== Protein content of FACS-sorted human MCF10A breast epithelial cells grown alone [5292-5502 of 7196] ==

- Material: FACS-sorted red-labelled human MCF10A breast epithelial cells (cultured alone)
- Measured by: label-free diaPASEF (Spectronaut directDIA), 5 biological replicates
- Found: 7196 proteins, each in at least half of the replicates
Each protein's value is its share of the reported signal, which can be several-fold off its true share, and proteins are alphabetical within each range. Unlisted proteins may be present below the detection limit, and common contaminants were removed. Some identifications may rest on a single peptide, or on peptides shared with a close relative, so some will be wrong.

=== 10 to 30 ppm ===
Gene	Protein name
ACTMAP	Actin maturation protease
ACTR8	Actin-related protein 8
ALAD	Delta-aminolevulinic acid dehydratase
ALDH1L1	Cytosolic 10-formyltetrahydrofolate dehydrogenase
ANAPC4	Anaphase-promoting complex subunit 4
ANGEL2	Protein angel homolog 2
ANKMY2	Ankyrin repeat and MYND domain-containing protein 2
ANKRD16	Ankyrin repeat domain-containing protein 16
ANKRD54	Ankyrin repeat domain-containing protein 54
ANLN	Anillin
ANTXR1	Anthrax toxin receptor 1
AP4S1	AP-4 complex subunit sigma-1
ARG2	Arginase-2, mitochondrial
ARIH2	E3 ubiquitin-protein ligase ARIH2
BCAP29	B-cell receptor-associated protein 29
BCAS3	BCAS3 microtubule associated cell migration factor
BSCL2	Seipin
C11orf54	Ester hydrolase C11orf54
C15orf40	UPF0235 protein C15orf40
CARD6	Caspase recruitment domain-containing protein 6
CASP9	Caspase-9
CCDC117	Coiled-coil domain-containing protein 117
CCDC91	Coiled-coil domain-containing protein 91
CCNY	Cyclin-Y
CDC25C	M-phase inducer phosphatase 3
CDK17	Cyclin-dependent kinase 17
CDK2AP1/CDK2AP2	Cyclin-dependent kinase 2-associated protein 1
CDYL	Chromodomain Y-like protein
CES1	Liver carboxylesterase 1
CES2	Cocaine esterase
CHD9	Chromodomain-helicase-DNA-binding protein 9
CHEK2	Serine/threonine-protein kinase Chk2
CHPF2	Chondroitin sulfate glucuronyltransferase
CHST14	Carbohydrate sulfotransferase 14
CISD3	CDGSH iron-sulfur domain-containing protein 3, mitochondrial
COMMD10	COMM domain-containing protein 10
CRTC1	CREB-regulated transcription coactivator 1
CRTC2	CREB-regulated transcription coactivator 2
CTH	Cystathionine gamma-lyase
CTIF	CBP80/20-dependent translation initiation factor
CUL7	Cullin-7
CYLD	Ubiquitin carboxyl-terminal hydrolase CYLD
D2HGDH	D-2-hydroxyglutarate dehydrogenase, mitochondrial
DDR1	Epithelial discoidin domain-containing receptor 1
DENND3	DENN domain-containing protein 3
DNASE1L1	Deoxyribonuclease-1-like 1
DTD2	D-aminoacyl-tRNA deacylase 2
DUSP6	Dual specificity protein phosphatase 6
DYNLT3	Dynein light chain Tctex-type 3
ENDOD1	Endonuclease domain-containing 1 protein
ENOSF1	Mitochondrial enolase superfamily member 1
EP400	E1A-binding protein p400
ERCC5	DNA excision repair protein ERCC-5
ERICH1	Glutamate-rich protein 1
EVI2B	Protein EVI2B
FAM133B	Protein FAM133B
FAM185A	Protein FAM185A
FAM32A	Protein FAM32A
FAM8A1	Protein FAM8A1
FBXO21	F-box only protein 21
FBXO30	F-box only protein 30
FBXW9	F-box/WD repeat-containing protein 9
FGF2	Fibroblast growth factor 2
FOXJ3	Forkhead box protein J3
FPGS	Folylpolyglutamate synthase, mitochondrial
FPGT	Fucose-1-phosphate guanylyltransferase
FUT8	Alpha-(1,6)-fucosyltransferase
GAB1	GRB2-associated-binding protein 1
GABARAP	Gamma-aminobutyric acid receptor-associated protein
GEMIN8	Gem-associated protein 8
GJB3	Gap junction beta-3 protein
GLS2	Glutaminase liver isoform, mitochondrial
GLTP	Glycolipid transfer protein
GMIP	GEM-interacting protein
GSPT2	Eukaryotic peptide chain release factor GTP-binding subunit ERF3B
HAUS8	HAUS augmin-like complex subunit 8
HOOK3	Protein Hook homolog 3
HSPBAP1	HSPB1-associated protein 1
IFT25	Intraflagellar transport protein 25 homolog
IGF1R	Insulin-like growth factor 1 receptor
IGSF8	Immunoglobulin superfamily member 8
IL1RAP	Interleukin-1 receptor accessory protein
INPP5F	Phosphatidylinositide phosphatase SAC2
INPPL1	Phosphatidylinositol 3,4,5-trisphosphate 5-phosphatase 2
IP6K1	Inositol hexakisphosphate kinase 1
IPO13	Importin-13
ISG15	Ubiquitin-like protein ISG15
KANK2	KN motif and ankyrin repeat domain-containing protein 2
KCTD15	BTB/POZ domain-containing protein KCTD15
KDM1B	Lysine-specific histone demethylase 2
KHDRBS3	KH domain-containing, RNA-binding, signal transduction-associated protein 3
KIAA0930	Uncharacterized protein KIAA0930
KIF1C	Kinesin-like protein KIF1C
KIFAP3	Kinesin-associated protein 3
KNSTRN	Small kinetochore-associated protein
L1CAM	Neural cell adhesion molecule L1
LAMTOR5	Ragulator complex protein LAMTOR5
LEPROTL1	Leptin receptor overlapping transcript-like 1
LYRM7	Complex III assembly factor LYRM7
MACO1	Macoilin
MAN2B1	Lysosomal alpha-mannosidase
MAP3K21	Mitogen-activated protein kinase kinase kinase 21
MAP3K6	Mitogen-activated protein kinase kinase kinase 6
MAP3K7	Mitogen-activated protein kinase kinase kinase 7
MED24	Mediator of RNA polymerase II transcription subunit 24
MED6	Mediator of RNA polymerase II transcription subunit 6
MEF2A	Myocyte-specific enhancer factor 2A
MICAL2	[F-actin]-monooxygenase MICAL2
MOCS2	Molybdopterin synthase catalytic subunit
MRM1	rRNA methyltransferase 1, mitochondrial
MTM1	Myotubularin
MTMR10	Myotubularin-related protein 10
MTRES1	Mitochondrial transcription rescue factor 1
MTRR	Methionine synthase reductase
MVB12A	Multivesicular body subunit 12A
NCKIPSD	NCK-interacting protein with SH3 domain
NEBL	Nebulette
NFAT5	Nuclear factor of activated T-cells 5
NHSL1	NHS-like protein 1
NSMAF	Protein FAN
NSMCE2	E3 SUMO-protein ligase NSE2
NUDT1	Oxidized purine nucleoside triphosphate hydrolase
NUDT6	Nucleoside diphosphate-linked moiety X motif 6
OMA1	Metalloendopeptidase OMA1, mitochondrial
PANX1	Pannexin-1
PATJ	InaD-like protein
PAXIP1	PAX-interacting protein 1
PHF2	Lysine-specific demethylase PHF2
PHLDA3	Pleckstrin homology-like domain family A member 3
PIGN	GPI ethanolamine phosphate transferase 1
PIK3C2B	Phosphatidylinositol 4-phosphate 3-kinase C2 domain-containing subunit beta
PIP4P1	Type 1 phosphatidylinositol 4,5-bisphosphate 4-phosphatase
POGK	Pogo transposable element with KRAB domain
POLR2M	DNA-directed RNA polymerase II subunit GRINL1A
POP4	Ribonuclease P protein subunit p29
PORCN	Protein-serine O-palmitoleoyltransferase porcupine
PPP1R21	Protein phosphatase 1 regulatory subunit 21
PRIM2	DNA primase large subunit
PRKCD	Protein kinase C delta type
PTPN3	Tyrosine-protein phosphatase non-receptor type 3
Q6ZSR9	Uncharacterized protein FLJ45252
RAB6B	Ras-related protein Rab-6B
RABAC1	Prenylated Rab acceptor protein 1
RALGAPA2	Ral GTPase-activating protein subunit alpha-2
RAP2C	Ras-related protein Rap-2c
RASA2	Ras GTPase-activating protein 2
RBPJ	Recombining binding protein suppressor of hairless
RCCD1	RCC1 domain-containing protein 1
RIOK2	Serine/threonine-protein kinase RIO2
RIOK3	Serine/threonine-protein kinase RIO3
RNF10	E3 ubiquitin-protein ligase RNF10
RNF220	E3 ubiquitin-protein ligase RNF220
RNF41	E3 ubiquitin-protein ligase NRDP1
RPUSD3	Mitochondrial mRNA pseudouridine synthase RPUSD3
RPUSD4	Pseudouridylate synthase RPUSD4, mitochondrial
RSPRY1	RING finger and SPRY domain-containing protein 1
RTF2	Replication termination factor 2
SAMD1	Sterile alpha motif domain-containing protein 1
SEC14L1	SEC14-like protein 1
SEPTIN6	Septin-6
SGF29	SAGA-associated factor 29
SH3YL1	SH3 domain-containing YSC84-like protein 1
SIRT1	NAD-dependent protein deacetylase sirtuin-1
SLC25A21	Mitochondrial 2-oxodicarboxylate carrier
SLC25A46	Mitochondrial outer membrane protein SLC25A46
SLC35B4	Nucleotide sugar transporter SLC35B4
SLC39A6	Zinc transporter ZIP6
SMC5	Structural maintenance of chromosomes protein 5
SMCR8	Guanine nucleotide exchange protein SMCR8
SMG9	Nonsense-mediated mRNA decay factor SMG9
SOS1	Son of sevenless homolog 1
STEEP1	STING ER exit protein
SUMF1	Formylglycine-generating enzyme
SURF1	Surfeit locus protein 1
SYNE3	Nesprin-3
TADA3	Transcriptional adapter 3
TAF2	Transcription initiation factor TFIID subunit 2
TAF7	Transcription initiation factor TFIID subunit 7
TBPL1	TATA box-binding protein-like 1
TCF12	Transcription factor 12
TCP11L1	T-complex protein 11-like protein 1
TDP1	Tyrosyl-DNA phosphodiesterase 1
TDRD7	Tudor domain-containing protein 7
TGFBI	Transforming growth factor-beta-induced protein ig-h3
TJAP1	Tight junction-associated protein 1
TMEM237	Transmembrane protein 237
TPCN1	Two pore channel protein 1
TRIM11	E3 ubiquitin-protein ligase TRIM11
TRIM13	E3 ubiquitin-protein ligase TRIM13
TRIM14	Tripartite motif-containing protein 14
TRIM24	Transcription intermediary factor 1-alpha
TRIQK	Triple QxxK/R motif-containing protein
TRPT1	tRNA 2'-phosphotransferase 1
TTC17	Tetratricopeptide repeat protein 17
TTC38	Tetratricopeptide repeat protein 38
UHRF1	E3 ubiquitin-protein ligase UHRF1
UNK	RING finger protein unkempt homolog
URM1	Ubiquitin-related modifier 1
USP28	Ubiquitin carboxyl-terminal hydrolase 28
USP3	Ubiquitin carboxyl-terminal hydrolase 3
USP34	Ubiquitin carboxyl-terminal hydrolase 34
VPS26C	Vacuolar protein sorting-associated protein 26C
VPS41	Vacuolar protein sorting-associated protein 41 homolog
WDFY2	WD repeat and FYVE domain-containing protein 2
WWP2	NEDD4-like E3 ubiquitin-protein ligase WWP2
ZCCHC17	Zinc finger CCHC domain-containing protein 17
ZDHHC6	Palmitoyltransferase ZDHHC6
ZFYVE1	Zinc finger FYVE domain-containing protein 1
ZFYVE21	Zinc finger FYVE domain-containing protein 21
ZNF281	Zinc finger protein 281
ZNF740	Zinc finger protein 740